P30792 2,3-bisphosphoglycerate-independent phosphoglycerate mutase, Zea mays

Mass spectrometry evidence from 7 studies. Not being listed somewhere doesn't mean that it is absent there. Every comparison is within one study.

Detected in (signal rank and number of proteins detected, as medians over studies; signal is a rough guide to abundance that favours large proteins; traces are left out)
* root (Zea mays with Herbaspirillum seropedicae): no. 91 of 1000 (1 study)
* root: no. 250 of 970 (2 studies, 190 to 310)
* embryo: no. 330 of 1700 (1 study)
* callus: no. 410 of 1400 (1 study)

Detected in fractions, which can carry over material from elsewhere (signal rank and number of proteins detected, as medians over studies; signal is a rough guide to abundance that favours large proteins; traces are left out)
* root apoplast, apoplastic fluid: no. 11 of 1200 (1 study)
* leaf, depleted of abundant proteins: no. 240 of 2100 (1 study)
* root, soluble fraction: no. 210 of 1100 (1 study)

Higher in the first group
* callus induced from mature embryo (one month) vs mature embryo, in callus induced in culture from mature zygotic embryos of maize Tuxpeño VS-535 vs mature zygotic embryos of maize Tuxpeño VS-535: 2-fold (n=3)

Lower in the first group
* mature embryo vs immature embryo, in mature zygotic embryos of maize Tuxpeño VS-535 vs immature zygotic embryos of maize Tuxpeño VS-535: 1.9-fold (n=3)
* drought (10 days) vs well-watered, in inbred B73, in RuBisCO-depleted leaf extracts of maize inbred B73: 2.2-fold (n=3)